**PBANKA_1028400 (60S ribosomal protein L10, putative) in Plasmodium berghei**

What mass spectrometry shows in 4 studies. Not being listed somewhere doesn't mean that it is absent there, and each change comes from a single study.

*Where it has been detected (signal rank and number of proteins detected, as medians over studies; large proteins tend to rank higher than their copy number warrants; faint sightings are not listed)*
• schizonts  rank 510 of 1800 (1 study)
• zygotes  rank 430 of 1200 (1 study)
• salivary gland (Anopheles gambiae with Plasmodium berghei)  rank 1700 of 3000 (1 study)

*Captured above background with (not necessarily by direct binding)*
• mCherry-PP1c pull-down vs wild-type control pull-down, in anti-RFP pull-downs from Plasmodium berghei ANKA schizonts: 2.2× (n=5)